# TGGT1_220100 phosphoribosylpyrophosphate synthetase in Toxoplasma gondii [S7VVA0]

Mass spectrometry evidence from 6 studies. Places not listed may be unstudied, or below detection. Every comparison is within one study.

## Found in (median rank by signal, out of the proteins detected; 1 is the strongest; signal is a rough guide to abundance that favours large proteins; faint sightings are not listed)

  tachyzoites [rank 500 of 4400 (3 studies, 390 to 750)]
  cultured cells [rank 450 of 2600 (1 study)]

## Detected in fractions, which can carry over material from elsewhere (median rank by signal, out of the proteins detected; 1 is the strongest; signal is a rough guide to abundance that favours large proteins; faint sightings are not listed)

  tachyzoites, cytoskeleton [rank 140 of 980 (1 study)]

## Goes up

  cultured human cells; Toxoplasma gondii infection vs uninfected: quantified only in infected (n=6)